# Proteins captured on tagged tumour EV RNA in human Jurkat T cells after 5 h of co-incubation (1 to 285 of 570)

Extracellular vesicles (EVs) shed by tumour cells contain RNA that can enter immune cells. RNA in EVs from RBE cells, a human IDH1-mutant intrahepatic cholangiocarcinoma line, was tagged, and the EVs were incubated with Jurkat T cells for 5 h. Proteins crosslinked to the tagged EV RNA were then pulled down and compared with a control labelling.

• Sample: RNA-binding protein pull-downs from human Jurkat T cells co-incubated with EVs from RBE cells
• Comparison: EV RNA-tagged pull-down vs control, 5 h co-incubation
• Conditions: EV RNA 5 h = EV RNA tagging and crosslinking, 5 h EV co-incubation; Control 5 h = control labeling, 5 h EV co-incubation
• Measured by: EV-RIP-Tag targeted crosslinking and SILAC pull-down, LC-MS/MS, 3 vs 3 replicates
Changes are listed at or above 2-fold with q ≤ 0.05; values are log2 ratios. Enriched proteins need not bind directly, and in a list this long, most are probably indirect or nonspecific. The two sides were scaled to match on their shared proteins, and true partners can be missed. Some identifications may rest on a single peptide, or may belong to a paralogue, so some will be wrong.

Of 2382 proteins tested, 570 were enriched.

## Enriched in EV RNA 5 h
BIRC6: +5.9; PYGB: +5.2; IMMT: +4.0; ZZEF1: +4.0; ADSS2: +3.8; MRPS18B: +3.8; PPIL4: +3.7; PSMD5: +3.7; WDR75: +3.6; GYS1: +3.6; MYCBP2: +3.5; USP47: +3.5; PTRH2: +3.5; NFS1: +3.4; UBR1: +3.4; NUP153: +3.4; HLA-A: +3.4; ESPL1: +3.3; DIP2B: +3.3; HECTD1: +3.3; HERC2: +3.3; MRPL39: +3.3.
SLFN5: +3.2; NT5DC2: +3.2; MON2: +3.2; NF1: +3.2; WDR62: +3.2; LDAH: +3.2; WDR6: +3.1; INPP4A: +3.1; ZGPAT: +3.1; SPAG5: +3.1; XPA: +3.1; LGALS3BP: +3.1; RXRB: +3.0; UBR2: +3.0; PSMD6: +3.0; VARS2: +3.0; MRPS35: +3.0; ECPAS: +3.0; UBE3C: +2.9; EIF3L: +2.9; KRR1: +2.8; OARD1: +2.8.
METTL16: +2.8; SEC24B: +2.8; ANKLE2: +2.8; WDR81: +2.8; AHCTF1: +2.7; CAND2: +2.7; UQCRC1: +2.7; HELZ: +2.7; DOP1B: +2.7; CKAP5: +2.7; GSK3A: +2.7; SIPA1: +2.7; ARAP1: +2.6; TYSND1: +2.6; DMXL2: +2.6; OAS3: +2.6; SEC23A: +2.6; RTCA: +2.6; HERC5: +2.6; TTC27: +2.5; WDR7: +2.5; GTPBP1: +2.5.
DNM1L: +2.5; SPG11: +2.5; ANAPC7: +2.5; CHD8: +2.5; WAPL: +2.5; AKAP8: +2.5; NUP214: +2.5; TBC1D4: +2.5; GTF2E1: +2.4; CLPB: +2.4; MRPL24: +2.4; KNTC1: +2.4; GPKOW: +2.4; ERCC2: +2.4; PRPF4: +2.4; CIAO1: +2.3; SPTLC1: +2.3; THY1: +2.3; TRIM65: +2.3; SKIC2: +2.3; PSMD1: +2.3; SLC4A7: +2.3.
OSBPL8: +2.3; SH3GLB1: +2.3; RPL32: +2.3; SMARCAD1: +2.3; BRD1: +2.3; HTT: +2.3; NUB1: +2.3; ZNF638: +2.3; SMG1: +2.3; ERCC6L: +2.2; MED14: +2.2; RRBP1: +2.2; HSPA5: +2.2; ZC3H18: +2.2; DNTTIP2: +2.2; TMEM201: +2.2; MMAB: +2.2; ASCC3: +2.2; AP2A2: +2.2; EIF2AK2: +2.2; RPA2: +2.2; PRKCQ: +2.2.
AFG2B: +2.2; GNB1: +2.2; CARM1: +2.1; NELFCD: +2.1; ANKFY1: +2.1; NAA15: +2.1; TXNDC5: +2.1; PSME4: +2.1; EFL1: +2.1; RAB3GAP2: +2.1; MAP2K3: +2.1; ESF1: +2.1; MOCS3: +2.1; THOC2: +2.1; PSPC1: +2.1; LSM4: +2.1; GNA13: +2.0; PNPLA6: +2.0; GMPPB: +2.0; POLR2H: +2.0; DNAJC13: +2.0; PDF: +2.0.
MTREX: +2.0; SLC38A2: +2.0; VPS13A: +2.0; BAG2: +2.0; RAB35: +2.0; HERC1: +2.0; ZMYM4: +2.0; OSBPL9: +1.9; RBM15: +1.9; IFT25: +1.9.

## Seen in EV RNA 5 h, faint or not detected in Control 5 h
YTHDC2: 3/3 replicates; PYROXD1: 3/3 replicates; SUN1: 3/3 replicates; MCM3AP: 3/3 replicates; USP34: 3/3 replicates; VPS50: 3/3 replicates; THADA: 3/3 replicates; HYOU1: 3/3 replicates; FAM234A: 3/3 replicates; HEATR5B: 3/3 replicates; HIP1R: 3/3 replicates; MSL2: 3/3 replicates; WDFY3: 3/3 replicates; USP36: 3/3 replicates; CLASRP: 3/3 replicates; SLK: 3/3 replicates; TMEM9B: 3/3 replicates; LAMP3: 3/3 replicates; DYNC2H1: 3/3 replicates; PCIF1: 3/3 replicates; CUL9: 3/3 replicates; ACAD9: 3/3 replicates; CD38: 3/3 replicates; SPTBN2: 3/3 replicates; NISCH: 3/3 replicates; PUF60: 3/3 replicates; SMYD2: 3/3 replicates; LENG8: 3/3 replicates.
NSRP1: 3/3 replicates; PPP4R2: 3/3 replicates; MAP1S: 3/3 replicates; RTTN: 3/3 replicates; SETD1A: 3/3 replicates; ACSL4: 3/3 replicates; TFCP2: 3/3 replicates; IPO11: 3/3 replicates; DCTN1: 3/3 replicates; AKAP9: 3/3 replicates; ATP11C: 3/3 replicates; DHX40: 3/3 replicates; TEX264: 3/3 replicates; TEX10: 3/3 replicates; FNBP1: 3/3 replicates; CEP250: 3/3 replicates; TEX30: 3/3 replicates; SKA1: 3/3 replicates; GOLM2: 3/3 replicates; CTC1: 3/3 replicates; CERT1: 3/3 replicates; ZC3H13: 3/3 replicates; NLRC3: 3/3 replicates; TEDC2: 3/3 replicates; CUL2: 3/3 replicates; EP300: 3/3 replicates; NBEA: 3/3 replicates; ARHGAP9: 3/3 replicates.
INPP5B: 3/3 replicates; RANBP9: 3/3 replicates; MTR: 3/3 replicates; NDRG3: 3/3 replicates; OSBPL3: 3/3 replicates; USP19: 3/3 replicates; FCSK: 3/3 replicates; PTRH1: 3/3 replicates; APPL1: 3/3 replicates; TLN2: 3/3 replicates; PRPSAP1: 3/3 replicates; MARK3: 3/3 replicates; RBM17: 3/3 replicates; RNF31: 3/3 replicates; VPS13B: 3/3 replicates; CLK2: 3/3 replicates; ATP13A3: 3/3 replicates; LY9: 3/3 replicates; FANCA: 3/3 replicates; UBE4B: 3/3 replicates; EXOSC1: 3/3 replicates; MCCC1: 3/3 replicates; POLR1F: 3/3 replicates; RNPEP: 3/3 replicates; POLG: 3/3 replicates; EIF2B3: 3/3 replicates; KIF23: 3/3 replicates; MRPS7: 3/3 replicates.
CEP76: 3/3 replicates; LDB1: 3/3 replicates; RPAIN: 3/3 replicates; ETNK1: 3/3 replicates; FADD: 3/3 replicates; PPIF: 3/3 replicates; VPS11: 3/3 replicates; DMXL1: 3/3 replicates; SLC4A2: 3/3 replicates; MRPL38: 3/3 replicates; H3-7: 3/3 replicates; PSME3: 3/3 replicates; CCDC148: 3/3 replicates; DOCK10: 3/3 replicates; CD226: 3/3 replicates; NRDE2: 3/3 replicates; NAT14: 3/3 replicates; FAF1: 3/3 replicates; MVK: 3/3 replicates; EPG5: 3/3 replicates; PSMD7: 3/3 replicates; MARK2: 3/3 replicates; ATM: 3/3 replicates; AP1G1: 3/3 replicates; TXNRD1: 3/3 replicates; NOC3L: 3/3 replicates; SEMA4D: 3/3 replicates; IFT122: 3/3 replicates.
ECH1: 3/3 replicates; IDI1: 3/3 replicates; TERF2IP: 3/3 replicates; WDR11: 3/3 replicates; MLKL: 3/3 replicates; MRPS30: 3/3 replicates; OPLAH: 3/3 replicates; TTC21B: 3/3 replicates; RPL29: 3/3 replicates; TRAPPC11: 3/3 replicates; AP3D1: 3/3 replicates; SLC12A9: 3/3 replicates; USP4: 3/3 replicates; SENP1: 3/3 replicates; PRRC2C: 3/3 replicates; LLGL1: 3/3 replicates; TRMT6: 3/3 replicates; NEDD1: 3/3 replicates; TAOK3: 3/3 replicates; RNF123: 3/3 replicates; CD83: 3/3 replicates; CNNM4: 3/3 replicates; CCNB2: 3/3 replicates; METTL1: 3/3 replicates; LUC7L: 3/3 replicates; CEP78: 3/3 replicates; INTS4: 3/3 replicates; SLC25A3: 3/3 replicates.
CD1C: 3/3 replicates; BCCIP: 3/3 replicates; ORC5: 3/3 replicates.

Many enriched proteins are large E3 ubiquitin ligases, including BIRC6, MYCBP2, UBR1, HECTD1 and HERC2. Glycogen-metabolism enzymes are also captured: glycogen synthase GYS1, glycogen phosphorylase PYGB and the debranching enzyme AGL. Enrichment after crosslinking indicates association with the tagged RNA, not necessarily direct binding.